Title: PA14_17570, Putative metallo-beta-lactamase superfamily protein, Pseudomonas aeruginosa

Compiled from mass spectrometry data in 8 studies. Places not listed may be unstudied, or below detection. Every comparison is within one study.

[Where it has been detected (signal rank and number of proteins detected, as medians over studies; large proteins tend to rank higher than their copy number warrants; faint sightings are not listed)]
- cultured cells | no. 870 of 2600 (7 studies, 300 to 1000)

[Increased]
- 10 h vs 1 h of growth [Pseudomonas aeruginosa PA14 liquid cultures]: 1.6-fold (n=4)

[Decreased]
- nutrient-replete growth vs 48 h nitrogen starvation [Pseudomonas aeruginosa UCBPP-PA14 cells in MOPS minimal medium]: 2.8-fold (n=4)
- 3 h vs 1 h of growth [Pseudomonas aeruginosa PA14 liquid cultures]: 2-fold (n=4)